Title: Orc2 Origin recognition complex subunit 2, Rattus norvegicus

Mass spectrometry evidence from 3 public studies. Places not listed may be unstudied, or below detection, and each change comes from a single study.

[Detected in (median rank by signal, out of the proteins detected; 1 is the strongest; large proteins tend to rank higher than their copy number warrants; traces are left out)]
* heart primordium — no. 3000 of 7200 (1 study)
* primitive heart tube — no. 3900 of 7100 (1 study)
* INS-1E cells — no. 5200 of 10000 (1 study)
* neurointermediate lobe of pituitary — no. 5300 of 7800 (1 study)

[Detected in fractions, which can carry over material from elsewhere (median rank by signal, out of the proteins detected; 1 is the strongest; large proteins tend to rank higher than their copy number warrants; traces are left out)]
* INS-1E cells, nucleus — no. 2100 of 9300 (1 study)

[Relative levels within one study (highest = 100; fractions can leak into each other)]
* fractions of INS-1E cells: nucleus 100, membranes 38, whole 18

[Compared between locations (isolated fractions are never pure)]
* Rattus norvegicus INS-1E cells; membrane fraction vs total lysate: 1.7× higher (n=3)
* Rattus norvegicus INS-1E cells; nucleus vs total lysate: 5.1× higher (n=3)